## Hordeum vulgare A0A287X8K8 (40S ribosomal protein S24)

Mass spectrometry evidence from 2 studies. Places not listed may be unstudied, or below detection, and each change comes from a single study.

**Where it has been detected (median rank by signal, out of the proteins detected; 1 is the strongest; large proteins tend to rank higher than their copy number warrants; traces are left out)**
root	rank 180 of 1900 (1 study)
root tip	rank 520 of 3900 (1 study)

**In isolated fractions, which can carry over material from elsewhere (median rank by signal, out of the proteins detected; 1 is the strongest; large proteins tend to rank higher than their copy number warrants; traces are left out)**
root tip, chromosomes	rank 250 of 3400 (1 study)
root tip, chromosome-depleted fraction	rank 290 of 4200 (1 study)

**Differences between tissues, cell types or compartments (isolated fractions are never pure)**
Hordeum vulgare | shoot vs root, untreated | quantified only in root control (n=3)